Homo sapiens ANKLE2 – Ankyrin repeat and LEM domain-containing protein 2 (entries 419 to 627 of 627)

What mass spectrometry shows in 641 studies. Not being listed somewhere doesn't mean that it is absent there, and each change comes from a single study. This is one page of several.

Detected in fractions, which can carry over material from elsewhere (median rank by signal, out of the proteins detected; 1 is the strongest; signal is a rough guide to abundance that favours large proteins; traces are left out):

• fibroblasts, organelles  #560 of 6700 (1 study)
• fibroblasts, nucleus (Homo sapiens with Murine respirovirus)  #630 of 6600 (1 study)
• fibroblasts, nucleus  #680 of 6600 (1 study)
• ARPE-19 cells, extracellular vesicles  #410 of 1700 (1 study)
• HEK293T cells, gel filtration complex fractions  #420 of 1500 (1 study)
• HEK293 cells, mitochondria  #1100 of 6900 (3 studies, 810 to 1500)
• PNT2 cells, membranes  #730 of 3000 (1 study)
• PC-3 cells, membranes  #1100 of 4600 (1 study)
• glioblastoma cells, mitochondria-associated membranes  #1500 of 7500 (1 study)
• HEK293T cells, microsomes  #1400 of 6400 (1 study)
• RPE1 cells, chromatin  #1200 of 4600 (1 study)
• fibroblasts, cytosol  #1500 of 6100 (1 study)
• fibroblasts, cytosol (Homo sapiens with Murine respirovirus)  #1600 of 5900 (1 study)
• A549 cells, early endosomes (Homo sapiens with Influenza A virus)  #1800 of 7400 (1 study)

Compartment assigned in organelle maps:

• endoplasmic reticulum  Flp-In 293 cells, MRC-5 cells, liver, HEK293 cells, SGBS adipocytes, THP-1 cells, iNeurons, CFBE41o- cells, A549 cells

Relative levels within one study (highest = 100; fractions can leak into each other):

• ML-2 cells 100, NB4 cells 99, UT-7 cells 72, RS4;11 cells 66, down to OCI-AML2 cells 15
• SU.86.86 cells 100, TT cells 90, COR-L24 cells 85, KYSE-270 cells 45
• PNT2 cells membranes 100, Caco-2 cells membranes 14, SK-BR-3 cells membranes 8
• RPE1 cells 100, HEK293T cells 52, HCT116 cells 44, U2OS cells 41
• SNU-182 cells 100, HuH-6 cells 72, Hep3B cells 69, SNU-387 cells 55, down to HuH-1 cells 7
• MIA PaCa-2 cells 100, PANC-1 cells 74, Panc 10.05 cells 72, HPAC cells 56, down to SW1990 cells 37
• SNU-182 cells 100, Huh-6 cells 72, Hep3B cells 69, SNU-387 cells 55, down to HuH-1 cells 7
• fractions of HEK293T cells: REEP5-positive ER membrane vesicles 100, microsomes 18, whole 10
• fractions of HEK293T cells: SEC61b-positive ER membrane vesicles 100, microsomes 20, whole 9

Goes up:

• EBV infection (2 days) vs uninfected — primary B cells isolated from human peripheral blood and cultured — 1.4× (n=3)
• EBV infection (4 days) vs uninfected — primary B cells isolated from human peripheral blood and cultured — 1.4× (n=3)
• EBV infection (7 days) vs uninfected — primary B cells isolated from human peripheral blood and cultured — 1.5× (n=3)
• EBV infection (14 days) vs uninfected — primary B cells isolated from human peripheral blood and cultured — 1.4× (n=3)
• EBV infection (28 days) vs uninfected — primary B cells isolated from human peripheral blood and cultured — 1.4× (n=3)
• TNFa-mix vs untreated — human Caco-2 cells — 1.6× (n=6)
• doxycycline-induced EWSR1-FLI1 knockdown vs untreated — human CHLA-10 Ewing sarcoma cells with doxycycline-inducible EWSR1-FLI1 shRNA — 1.5× (n=3)
• STM METTL3 inhibitor vs DMSO — cultured human cells — 1.4× (n=4)
• HCMV infection (72 h) vs mock, in ZAP knockout cells — human HFF-1 foreskin fibroblasts — 1.7× (n=4)
• day 28 of neuronal differentiation vs undifferentiated iPSCs — human KOLF2.1J iPSCs differentiated into neurons in culture — 2.5× (n=5)
• day 5 vs day 3 of doxycycline-induced NGN3 differentiation — human NGN3-inducible iPSC-derived neurons (NGN3m line) differentiated in culture — 1.7× (n=3)
• day 4 of differentiation vs day 0 iPSCs — human Ff-I01 iPSCs differentiated into hepatocyte-like cells in 2D culture — 1.6× (n=2)
• day 7 of differentiation vs day 0 iPSCs — human Ff-I01 iPSCs differentiated into hepatocyte-like cells in 2D culture — 2× (n=3)
• day 13 of differentiation vs day 0 iPSCs — human Ff-I01 iPSCs differentiated into hepatocyte-like cells in 2D culture — 1.4× (n=3)
• day 17 of differentiation vs day 0 iPSCs — human Ff-I01 iPSCs differentiated into hepatocyte-like cells in 2D culture — 1.7× (n=2)
• day 21 of differentiation vs day 0 iPSCs — human Ff-I01 iPSCs differentiated into hepatocyte-like cells in 2D culture — 1.5× (n=3)
• PUM2 siRNA vs non-targeting siRNA — human KGN granulosa tumor cells — 1.5× (n=3)
• hepatocellular carcinoma tumor vs adjacent non-tumor tissue — liver tissue from patients with hepatocellular carcinoma — 1.9× (n=124)
• TGF-β1 (10 days) vs untreated — human MCF10A cells — 1.4× (n=2)
• PLXNB2 siRNA knockdown vs control siRNA, both as clusters — human MDA-MB-231 breast cancer cells — 1.7× (n=3)
• IGF1 supplementation vs none, day 3 of differentiation — primary human myotubes differentiated in culture from skeletal muscle myoblasts in serum-free medium — 2.2× (n=4)
• day 10 vs day 1 of differentiation, without IGF1 — primary human myotubes differentiated in culture from skeletal muscle myoblasts in serum-free medium — 3.2× (n=4)
• differentiated vs undifferentiated, wild type — human SH-SY5Y neuroblastoma cells — 2× (n=3)
• retinoic acid in 10% FBS for 6 days vs undifferentiated — human SH-SY5Y neuroblastoma cells — 2.6× (n=3)
• retinoic acid then retinoic acid plus TPA in 10% FBS for 6 days vs undifferentiated — human SH-SY5Y neuroblastoma cells — 2.2× (n=3)
• TBXT-inhibiting DARPin D4 vs control DARPin E3_5, both with non-targeting sgRNA — human UM-Chor1 chordoma cells expressing Cas9 — 1.9× (n=3)
• TBXT-inhibiting DARPin D4 vs control DARPin E3_5, both with IGFBP3 knockout — human UM-Chor1 chordoma cells expressing Cas9 — 1.7× (n=3)

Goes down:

• PeS-9 (4 µM, 48 h) vs DMSO vehicle — human 22Rv1 prostate cancer cells — 1.6× (n=3)
• 24 h after induction vs uninduced, both DMSO vehicle — chromatin fraction of human BLaER1 cells — 1.9× (n=3)
• day 43 vs day 0 of differentiation — human cerebral organoids derived from stem cells — 1.5× (n=4)
• day 120 vs day 0 of differentiation — human cerebral organoids derived from stem cells — 1.6× (n=4)
• cortical organoids (BrainPhys medium) vs undifferentiated iPSCs — 10-week cortical organoids differentiated from human induced pluripotent stem cells vs human induced pluripotent stem cells (UCLiOO017-A-1 line) — 1.8× (n=3)
• Torin vs DMSO — cultured human cells (FamC set) — 1.4× (n=4)
• 5 µM FRB44 vs untreated — patient-derived GNS166 glioma stem cells cultured as adherent neural stem cell cultures — 1.6× (n=4)
• 5 µM FRB56 vs untreated — patient-derived GNS166 glioma stem cells cultured as adherent neural stem cell cultures — 1.8× (n=4)
• GTPBP8 knockout vs wild type — mitochondria isolated from human HEK293 cells — 1.7× (n=3)
• 14 days on 3D PDMS scaffolds vs day 0 — CD34-positive hematopoietic stem cells from mobilized peripheral blood of healthy donors, expanded in vitro — 1.6× (n=4)
• venetoclax-azacitidine resistant subline vs parental — human HL-60 acute myeloid leukemia cells — 1.8× (n=4)
• sodium butyrate (0.5 mM, 5 days) vs undifferentiated — human HL-60 clone 15 cells — 1.9× (n=4)
• dengue virus 2 infection vs mock, in empty-vector control cells — human Huh7.5 hepatoma cells transduced with lentivirus — 3.1× (n=5)
• induced hepatocytes vs iPSCs, both control — induced hepatocytes differentiated from human iPSCs in culture vs human induced pluripotent stem cells — 2.3× (n=5)
• day 4 vs day 0 of neuronal differentiation — H9 human embryonic stem cells differentiating into induced neurons by NGN2 induction — 1.3× (n=2)
• day 3 of neuronal differentiation vs undifferentiated iPSCs — human KOLF2.1J iPSCs differentiated into neurons in culture — 1.6× (n=5)
• chronic BRAF-inhibitor resistant vs parental, both DMSO-treated — human K029A melanoma cells — 1.9× (n=3)
• imatinib-resistant ImR vs parental K562, both drug-free — human K562 chronic myeloid leukemia cells and their imatinib-resistant derivative ImR — 1.3× (n=4)
• differentiation day 1 (24 h) vs proliferating myoblasts (day -1) — immortalized human KM155C25 skeletal muscle satellite cells — 1.5× (n=3)
• differentiation day 2 (48 h) vs proliferating myoblasts (day -1) — immortalized human KM155C25 skeletal muscle satellite cells — 1.7× (n=3)
• differentiation day 3 (72 h) vs proliferating myoblasts (day -1) — immortalized human KM155C25 skeletal muscle satellite cells — 1.7× (n=3)
• differentiation day 4 (96 h) vs proliferating myoblasts (day -1) — immortalized human KM155C25 skeletal muscle satellite cells — 1.6× (n=3)
• FGF2 (24 h) vs control — human MCF-7 breast cancer cells — 1.8× (n=3)
• STARD7 shRNA knockdown vs control shRNA — human MCF7 breast cancer cells — 1.7× (n=3)
• cisplatin-resistant vs cisplatin-sensitive — human MDA-MB-231 triple-negative breast cancer cells — 1.8× (n=3)
• palbociclib (7 days) vs DMSO, in serum-containing medium — human MDA-MB-231 breast cancer cells — 1.3× (n=2)
• palbociclib (7 days) vs DMSO, serum-free medium for the last 24 h — human MDA-MB-231 breast cancer cells — 1.3× (n=3)
• M2a (M-CSF, then IL-4 and IL-13) vs M1 (GM-CSF, then LPS and IFN-γ) — primary human monocyte-derived macrophages differentiated in vitro from blood CD14+ monocytes — quantified only in M1 (n=4)
• day 10 vs day 1 of differentiation, with IGF1 — primary human myotubes differentiated in culture from skeletal muscle myoblasts in serum-free medium — 2.7× (n=4)
• day 8 vs day 0 of neuronal induction, 2D culture — human ReNcell neural stem cells differentiated into neurons — 1.4× (n=2)
• day 3 vs day 0 of neuronal induction, 3D culture — human ReNcell neural stem cells differentiated into neurons — 1.3× (n=2)
• day 18 vs day 0 of neuronal induction, 3D culture — human ReNcell neural stem cells differentiated into neurons — 1.3× (n=2)
• H2O2 (60 min) vs untreated — chromatin fraction of human U2OS cells — 1.6× (n=4)

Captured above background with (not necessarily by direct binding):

• FLAG-SPSB1 pull-down vs empty vector pull-down — anti-FLAG pull-downs from human 293FT cells — 14× (n=4)
• calnexin-HA pull-down vs untagged-cell pull-down, mock-infected — anti-HA pull-downs of ER-enriched post-mitochondrial fractions from human A549 cells — 4.5× (n=6)
• VU439 probe vs vehicle (DMSO) — streptavidin-enriched cross-linked proteins from doxycycline-inducible human CFBE41o- bronchial epithelial cells expressing F508del CFTR — quantified only in Probe (n=4)
• TurboID-KCNK3 pull-down vs YFP or empty-vector control — streptavidin pull-downs of biotinylated proteins from human cells expressing TurboID constructs — 16× (n=4)
• x-alk-IAA probe with UV vs DMSO vehicle — neutravidin pull-downs of clicked probe-labeled proteins from human epithelial cancer cells — quantified only in x-alk-IAA UV (n=4)
• x-alk-IAA probe with UV vs without UV — neutravidin pull-downs of clicked probe-labeled proteins from human epithelial cancer cells — quantified only in x-alk-IAA UV (n=4)
• IQGAP3 promoter region 1 DNA pull-down vs control pull-down — biotinylated DNA pull-downs from nuclear extracts of human glioblastoma stem cells — quantified only in promoter region 1 (n=2)
• IQGAP3 promoter region 2 DNA pull-down vs control pull-down — biotinylated DNA pull-downs from nuclear extracts of human glioblastoma stem cells — quantified only in promoter region 2 (n=2)
• anti-PDZD8 immunoprecipitation vs no-antibody control — immunoprecipitates from DSP-crosslinked human HCT116 cells — quantified only in PDZD8 IP (n=3)
• anti-Protrudin immunoprecipitation vs no-antibody control — immunoprecipitates from DSP-crosslinked human HCT116 cells — quantified only in Protrudin IP (n=3)
• SLC6A8 wild-type pull-down vs GFP alone — Strep-Tactin pull-downs from human HEK293 Jump-In cells expressing Strep-HA tagged bait — quantified only in SLC6A8 WT (n=2)
• EGFP-MAST1 truncation mast168 pull-down vs EGFP alone — GFP-Trap pull-downs from human HEK293 cells overexpressing EGFP-tagged constructs — 10× (n=3)
• APEX2-SEC12 vs APEX2 alone, in parental cells — human 293T cells expressing APEX2 alone or APEX2-tagged ER exit site components — quantified only in PAR SEC12 (n=4)
• APEX2-SEC12 vs APEX2 alone, in TECPR2 mutant cells — human 293T cells expressing APEX2 alone or APEX2-tagged ER exit site components — quantified only in MUT SEC12 (n=4)
• APEX2-SEC13 vs APEX2 alone, in TECPR2 mutant cells — human 293T cells expressing APEX2 alone or APEX2-tagged ER exit site components — quantified only in MUT SEC13 (n=4)
• TurboID-TMEM120A vs TurboID-NES — streptavidin pull-downs from ER membrane fractions of human HEK293T cells treated with oleic acid — 8.7× (n=3)
• split BirA* at lipid droplet-mitochondria contacts vs untransduced cells — streptavidin pull-downs from human HepG2 cells — quantified only in split BirA* (n=4)
• IRE1α-TurboID vs V5-TurboID control, both with DMSO — streptavidin pull-downs of biotinylated proteins from human HMC-1.2 mast cell leukemia cells expressing IRE1α-TurboID vs streptavidin pull-downs of biotinylated proteins from human HMC-1.2 mast cell leukemia cells expressing V5-TurboID — quantified only in IRE1a DMSO (n=3)
• IRE1α-TurboID vs V5-TurboID control, both with tunicamycin — streptavidin pull-downs of biotinylated proteins from human HMC-1.2 mast cell leukemia cells expressing IRE1α-TurboID vs streptavidin pull-downs of biotinylated proteins from human HMC-1.2 mast cell leukemia cells expressing V5-TurboID — 5.8× (n=3)
• IRE1β-TurboID vs V5-TurboID control, both with tunicamycin — streptavidin pull-downs of biotinylated proteins from human HMC-1.2 mast cell leukemia cells expressing IRE1β-TurboID vs streptavidin pull-downs of biotinylated proteins from human HMC-1.2 mast cell leukemia cells expressing V5-TurboID — 3.8× (n=3)
• EV RNA-tagged pull-down vs control, 3 h co-incubation — RNA-binding protein pull-downs from human Jurkat T cells co-incubated with EVs from RBE cells — 5.8× (n=3)
• EV RNA-tagged pull-down vs control, 5 h co-incubation — RNA-binding protein pull-downs from human Jurkat T cells co-incubated with EVs from RBE cells — 7× (n=3)
• APH1A-miniTurbo pull-down vs GFP-miniTurbo, both DMSO — streptavidin pull-downs of miniTurbo proximity labelling in human KBM7 cells — 2.5× (n=3)
• FLAG-GFP PPP2R1A pull-down vs FLAG-GFP alone — FLAG-GFP tandem affinity purifications from human MCF10A cells — quantified only in MCF10A PPP2R1A (n=3)
• FLAG-GFP PPP2R1A pull-down vs FLAG-GFP alone — FLAG-GFP tandem affinity purifications from human MDA-MB-231 cells — quantified only in MDA PPP2R1A (n=3)
• IFNAR1-TurboID vs Lyn11-GFP-TurboID, both with IFN-α2 for 60 min — streptavidin pull-downs of biotinylated proteins from human MRC-5/hTERT lung fibroblasts expressing TurboID fusions — quantified only in IFNAR1 60 min (n=3)
• HILPDA-TurboID pull-down vs NES-TurboID pull-down — streptavidin pull-downs from human RCC4 clear cell renal carcinoma cells expressing TurboID fusions — 4.3× (n=2)
• probe 1 vs Navtemadlin alone without probe — streptavidin-enriched proteins from human SJSA-1 cells photo-crosslinked with clickable probes — quantified only in Probe 1 (n=4)
• probe 2 vs Navtemadlin alone without probe — streptavidin-enriched proteins from human SJSA-1 cells photo-crosslinked with clickable probes — quantified only in Probe 2 (n=4)
• OB-b3 probe vs parent compound OB-b alone — streptavidin-type (NeutrAvidin) enrichment of probe-labelled proteins from human SJSA-1 cells — quantified only in probe (n=4)
• probe PP-2 vs parent compound without probe — biotin-neutravidin enrichments of photo-crosslinked, clicked proteins from human SJSA-1 osteosarcoma cells — quantified only in probe (n=4)
• NS4A BioID vs negative control — BioID proximity-labelled proteins from human T-REx HEK293 cells — 5.7× (n=4)

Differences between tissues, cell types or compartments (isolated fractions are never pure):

• microsomes vs cell lysate — human HEK293T cells expressing cleavable epitope-tagged REEP5 — 1.7× higher (n=3)
• microsomes vs cell lysate — human HEK293T cells expressing cleavable epitope-tagged SEC61b — 2.1× higher (n=3)
• HepG2 cells vs PH5CH hepatocytes — Homo sapiens — 2.7× lower (n=3)
• hiPS cells vs HEK293 cells, both carrying inducible KRAB-dCas9 — Homo sapiens — 6.7× higher (n=3)
• SCC-25 cells vs HSC-6 cells — Homo sapiens — 2.1× lower (n=3)
• fibroblast-like synoviocytes vs mesenchymal stromal cells — Homo sapiens — 1.8× lower (n=5)

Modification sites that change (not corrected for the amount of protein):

• S259 phosphorylation (Q86XL3): 30 min anti-IgM stimulation vs unstimulated, both with DMSO solvent — human BL-2 Burkitt lymphoma cells — 1.8× lower (n=2)
• S259 phosphorylation (Q86XL3): 10% serum (10 min) vs untreated — human DLD-1 cells — 2.9× lower (n=4)
• S259 phosphorylation (Q86XL3): DYRK1A(WT)-SFB overexpression vs parental — human RPE-1 retinal pigment epithelial cells — 2.3× lower (n=4)
• S259 phosphorylation (Q86XL3): kinase-dead DYRK1A(K188R)-SFB vs wild-type DYRK1A-SFB overexpression — human RPE-1 retinal pigment epithelial cells — 2.2× higher (n=4)
• S259 phosphorylation (Q86XL3): LB-100 (4 µM, 12 h) vs untreated — human SW-480 colorectal adenocarcinoma cells — 1.7× higher (n=4)
• S268 phosphorylation (Q86XL3): 30 min anti-IgM stimulation vs unstimulated, both with DMSO solvent — human BL-2 Burkitt lymphoma cells — 1.5× higher (n=2)
• S268 phosphorylation (Q86XL3): 10% serum (10 min) vs untreated — human cardiac myocytes (HCM) in culture — 3× higher (n=4)
• S268 phosphorylation (Q86XL3): VEGFA (15 min) vs untreated — human coronary artery endothelial cells in culture — 3× higher (n=4)
• S268 phosphorylation (Q86XL3): 10% serum (10 min) vs untreated — human DLD-1 cells — 1.5× higher (n=4)
• S268 phosphorylation (Q86XL3): MRTX1257 (24 h) vs DMSO — human NCI-H358 lung cancer cells — 2.1× lower (n=4)
• S268 phosphorylation (Q86XL3): 10% serum (10 min) vs untreated — human HepG2 cells — 2.1× higher (n=4)
• S268 phosphorylation (Q86XL3): activation for 18 h vs unstimulated — human Jurkat T cells — 2.4× higher (n=3)
• S268 phosphorylation (Q86XL3): 10% serum (10 min) vs untreated — human ML-1 cells — 2.6× higher (n=4)
• S268 phosphorylation (Q86XL3): USP7 inhibitor (2 h) vs untreated — human retinal pigment epithelial cells — 2.2× higher (n=3)
• S268 phosphorylation (Q86XL3): USP7 inhibitor (4 h) vs untreated — human retinal pigment epithelial cells — 2.1× higher (n=2)
• S268 phosphorylation (Q86XL3): okadaic acid vs untreated — human retinal pigment epithelial cells — 1.6× higher (n=3)
• S268 phosphorylation (Q86XL3): DYRK1B-SFB overexpression (doxycycline, 36 h) vs DYRK1B control line — human RPE1 epithelial cells — 1.3× lower (n=2)
• S268 phosphorylation (Q86XL3): DYRK1A(WT)-SFB overexpression vs parental — human RPE-1 retinal pigment epithelial cells — 1.6× lower (n=4)
• S268 phosphorylation (Q86XL3): kinase-dead DYRK1A(K188R)-SFB vs wild-type DYRK1A-SFB overexpression — human RPE-1 retinal pigment epithelial cells — 1.7× higher (n=4)
• S268 phosphorylation (Q86XL3): SCF (8 min) vs untreated — human skin-derived mast cells cultured from skin — 2.6× higher (n=3)
• S268 phosphorylation (Q86XL3): SCF (30 min) vs untreated — human skin-derived mast cells cultured from skin — 3.3× higher (n=3)
• S268 phosphorylation (Q86XL3): SCF (8 min) vs untreated — human skin-derived mast cells cultured from foreskin tissue — 2.6× higher (n=3)
• S268 phosphorylation (Q86XL3): SCF (30 min) vs untreated — human skin-derived mast cells cultured from foreskin tissue — 3.3× higher (n=3)
• S268 phosphorylation (Q86XL3): 4 days vs 0 min of differentiation — human pluripotent stem cells differentiating into cerebral organoids — 1.7× lower (n=4)
• S268 phosphorylation (Q86XL3): 8 days vs 0 min of differentiation — human pluripotent stem cells differentiating into cerebral organoids — 1.5× lower (n=4)
• S268 phosphorylation (Q86XL3): trametinib (1 µM, 2 h) vs DMSO — human WM239a melanoma cells stably expressing BRAF V600E — 2.4× lower (n=4)
• S496 phosphorylation (Q86XL3): HBSS starvation (1 h) vs fed DMEM — human A549 cells — 2.1× lower (n=6)
• S512 phosphorylation (Q86XL3): HBSS starvation (1 h) vs fed DMEM — human A549 cells — 2.5× lower (n=6)
• S512 phosphorylation (Q86XL3): 30 min anti-IgM stimulation vs unstimulated, both with DMSO solvent — human BL-2 Burkitt lymphoma cells — 2.1× lower (n=2)
• S512 phosphorylation (Q86XL3): MRTX1257 (24 h) vs DMSO — human MIA PaCa-2 pancreatic cancer cells — 1.9× lower (n=4)
• S512 phosphorylation (Q86XL3): vvDD-IL2 vaccinia virus infection vs mock — human PANC-1 pancreatic carcinoma cells — 1.6× lower (n=4)
• S528 phosphorylation (Q86XL3): 10% serum (10 min) vs untreated — human cardiac myocytes (HCM) in culture — 2.8× higher (n=4)
• S528 phosphorylation (Q86XL3): MRTX1257 (24 h) vs DMSO — human NCI-H358 lung cancer cells — 1.6× lower (n=4)
• S528 phosphorylation (Q86XL3): Salmonella infection (30 min) vs uninfected — human HCT116 cells — 2.4× lower (n=3)
• S528 phosphorylation (Q86XL3): Salmonella infection (2 h) vs uninfected — human HCT116 cells — 2.8× lower (n=3)
• S528 phosphorylation (Q86XL3): USP7 inhibitor (2 h) vs untreated — human retinal pigment epithelial cells — 2.1× higher (n=3)
• S528 phosphorylation (Q86XL3): USP7 inhibitor (4 h) vs untreated — human retinal pigment epithelial cells — 2.6× higher (n=2)
• S528 phosphorylation (Q86XL3): okadaic acid vs untreated — human retinal pigment epithelial cells — 2.6× higher (n=3)
• S528 phosphorylation (Q86XL3): LB-100 (4 µM, 12 h) vs untreated — human SW-480 colorectal adenocarcinoma cells — 2× higher (n=4)
• S528 phosphorylation (Q86XL3): MRTX1257 (24 h) vs DMSO — human SW837 colorectal cancer cells — 1.4× lower (n=4)
• S647 phosphorylation (Q86XL3): okadaic acid vs untreated — human retinal pigment epithelial cells — 4.6× higher (n=3)
• S662 phosphorylation (Q86XL3): CRP-XL (10 µg/ml, 5 min) vs resting — washed blood platelets from healthy adult volunteers — 1.3× lower (n=5)
• S662 phosphorylation (Q86XL3): 500 nM HSND80 (24 h) vs DMSO — human MDA-MB-231 breast cancer cells — 1.6× lower (n=4)
• S662 phosphorylation (Q86XL3): copanlisib plus subasumstat (24 h) vs vehicle control (24 h) — human pancreatic ductal adenocarcinoma cells — 1.6× lower (n=3)
• S662 phosphorylation (Q86XL3): DYRK1B-SFB overexpression (doxycycline, 36 h) vs DYRK1B control line — human RPE1 epithelial cells — 1.7× higher (n=2)
• S662 phosphorylation (Q86XL3): DYRK1A(WT)-SFB overexpression vs parental — human RPE-1 retinal pigment epithelial cells — 1.9× higher (n=4)
• S662 phosphorylation (Q86XL3): kinase-dead DYRK1A(K188R)-SFB vs wild-type DYRK1A-SFB overexpression — human RPE-1 retinal pigment epithelial cells — 2.1× lower (n=4)
• S662 phosphorylation (Q86XL3): 2 µM rosiglitazone vs solvent control — differentiated human SGBS adipocytes at day 12 — 2.7× lower (n=4)
• S662 phosphorylation (Q86XL3): MRTX1257 (72 h) vs DMSO — human SW837 colorectal cancer cells — 1.3× lower (n=4)
• S662 phosphorylation (Q86XL3): 10 µM L41 (72 h) vs untreated — human U251 glioblastoma cells — 1.8× lower (n=4)
• S778 phosphorylation (Q86XL3): HBSS starvation (1 h) vs fed DMEM — human A549 cells — 2.6× lower (n=6)
• S792 phosphorylation (Q86XL3): okadaic acid vs untreated — human retinal pigment epithelial cells — 7.7× higher (n=3)
• S804 phosphorylation (Q86XL3): HBSS starvation (1 h) vs fed DMEM — human A549 cells — 2.3× lower (n=6)
• S806 phosphorylation (Q86XL3): 10% serum (10 min) vs untreated — human DLD-1 cells — 34× lower (n=4)
• S807 phosphorylation (Q86XL3): 30 min anti-IgM stimulation vs unstimulated, both with DMSO solvent — human BL-2 Burkitt lymphoma cells — 1.7× higher (n=2)
• S807 phosphorylation (Q86XL3): 10% serum (10 min) vs untreated — human cardiac myocytes (HCM) in culture — 4× higher (n=4)
• S807 phosphorylation (Q86XL3): 10% serum (10 min) vs untreated — human ML-1 cells — 2.4× higher (n=4)
• S866 phosphorylation (Q86XL3): 10% serum (10 min) vs untreated — human BT-474 cells — 2.1× lower (n=4)
• S866 phosphorylation (Q86XL3): cisplatin for 24 h vs untreated, V5 control cells — human OVCAR5 ovarian cancer cells — 2.9× lower (n=4)
• S866 phosphorylation (Q86XL3): cisplatin for 24 h vs untreated, V5-CT45 cells — human OVCAR5 ovarian cancer cells — 2.7× lower (n=4)
• S868 phosphorylation (Q86XL3): 10% serum (10 min) vs untreated — human cardiac myocytes (HCM) in culture — 250× lower (n=4)
• S868 phosphorylation (Q86XL3): 10% serum (10 min) vs untreated — human DLD-1 cells — 7.4× lower (n=4)
• S875 phosphorylation (Q86XL3): 30 min anti-IgM stimulation vs unstimulated, both with DMSO solvent — human BL-2 Burkitt lymphoma cells — 2.2× lower (n=2)
• S875 phosphorylation (Q86XL3): 10% serum (10 min) vs untreated — human DLD-1 cells — 12× lower (n=4)
• S875 phosphorylation (Q86XL3): copanlisib (24 h) vs vehicle control (24 h) — human pancreatic ductal adenocarcinoma cells — 1.9× lower (n=3)
• S875 phosphorylation (Q86XL3): copanlisib plus subasumstat (24 h) vs vehicle control (24 h) — human pancreatic ductal adenocarcinoma cells — 1.8× lower (n=3)
• S896 phosphorylation (Q86XL3): LB-100 (4 µM, 12 h) vs untreated — human SW-480 colorectal adenocarcinoma cells — 1.9× higher (n=4)
• S914 phosphorylation (Q86XL3): HBSS starvation (1 h) vs fed DMEM — human A549 cells — 1.7× lower (n=6)
• S914 phosphorylation (Q86XL3): monkeypox virus infection (24 h) vs mock — human foreskin fibroblast HFF-1 cells — 2× lower (n=5)
• S914 phosphorylation (Q86XL3): vvDD-IL2 vaccinia virus infection vs mock — human PANC-1 pancreatic carcinoma cells — 2× lower (n=4)
• S914 phosphorylation (Q86XL3): 10 µM ALGERNON (72 h) vs untreated — human U251 glioblastoma cells — 1.6× higher (n=4)
• S919 phosphorylation (Q86XL3): hypoxia and glucose deprivation vs normoxia and glucose-replete — human 5637 bladder cancer cells — 2.1× lower (n=3)
• S919 phosphorylation (Q86XL3): 10% serum (10 min) vs untreated — human cardiac myocytes (HCM) in culture — 2.1× lower (n=4)
• S919 phosphorylation (Q86XL3): 10% serum (10 min) vs untreated — human DLD-1 cells — 2.8× lower (n=4)
• S919 phosphorylation (Q86XL3): 10% serum (10 min) vs untreated — human HaCaT cells — 3.2× lower (n=4)
• S919 phosphorylation (Q86XL3): monkeypox virus infection (24 h) vs mock — human foreskin fibroblast HFF-1 cells — 2× lower (n=5)
• S919 phosphorylation (Q86XL3): LB-100 (4 µM, 12 h) vs untreated — human SW-480 colorectal adenocarcinoma cells — 2.3× higher (n=4)
• S919 phosphorylation (Q86XL3): 10 µM ALGERNON (72 h) vs untreated — human U251 glioblastoma cells — 1.6× higher (n=4)
• T541 phosphorylation (Q86XL3): 30 min anti-IgM stimulation vs unstimulated, both with DMSO solvent — human BL-2 Burkitt lymphoma cells — 4.7× lower (n=2)
• T541 phosphorylation (Q86XL3): LB-100 (4 µM, 12 h) vs untreated — human SW-480 colorectal adenocarcinoma cells — 2.3× higher (n=4)
• T541 phosphorylation (Q86XL3): MRTX1257 (24 h) vs DMSO — human SW837 colorectal cancer cells — 1.5× lower (n=4)
• T751 phosphorylation (Q86XL3): vvDD-IL2 vaccinia virus infection vs mock — human PANC-1 pancreatic carcinoma cells — 1.5× lower (n=4)
• T751 phosphorylation (Q86XL3): 4 days vs 0 min of differentiation — human pluripotent stem cells differentiating into cerebral organoids — 1.7× lower (n=4)
• T751 phosphorylation (Q86XL3): 8 days vs 0 min of differentiation — human pluripotent stem cells differentiating into cerebral organoids — 1.7× lower (n=4)
• Y206 phosphotyrosine (Q86XL3): pirtobrutinib vs DMSO in wild-type BTK cells — human TMD8 lymphoma cells expressing BTK — 1.8× lower (n=2)
• Y476 phosphotyrosine (Q86XL3): pirtobrutinib vs DMSO in wild-type BTK cells — human TMD8 lymphoma cells expressing BTK — 1.4× lower (n=2)
• Y918 phosphorylation (Q86XL3): LB-100 (4 µM, 12 h) vs untreated — human SW-480 colorectal adenocarcinoma cells — 3.5× higher (n=4)